mrps-28 (Mitochondrial Ribosomal Protein, Small), Caenorhabditis elegans

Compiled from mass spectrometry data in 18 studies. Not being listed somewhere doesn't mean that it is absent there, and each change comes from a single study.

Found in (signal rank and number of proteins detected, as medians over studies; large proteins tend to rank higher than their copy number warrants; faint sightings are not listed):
  gonad  rank 1000 of 2500 (1 study)
  whole body  rank 1400 of 5100 (4 studies, 1300 to 2000)
  whole organism  rank 1500 of 4500 (5 studies, 740 to 2100)
  larva  rank 1500 of 3300 (1 study)
  intestine  rank 1300 of 2100 (1 study)
  adult worm  rank 1300 of 2100 (1 study)
  whole animal  rank 2100 of 5000 (3 studies, 2000 to 2500)
  dauer larva  rank 1700 of 3100 (1 study)
  young adult  rank 2900 of 5200 (2 studies, 2700 to 3000)

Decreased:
  adult day 10 vs adult day 1 — single whole adult Caenorhabditis elegans worms — 1.6× (n=10)
  adult day 5 vs adult day 1 — single whole adult Caenorhabditis elegans worms — 2.2× (n=11)
  added Sip1 vs no added chaperone — insoluble fraction of lysate from non-synchronized hsp-17 deletion Caenorhabditis elegans heated at 37 °C — 2.6× (n=4)
  day 15 vs day 1 of adulthood, wild type — whole adult C. elegans worms — 1.8× (n=4)

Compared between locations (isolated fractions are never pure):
  gonad vs intestine, single-worm tissue — Caenorhabditis elegans — 1.9× higher (n=6)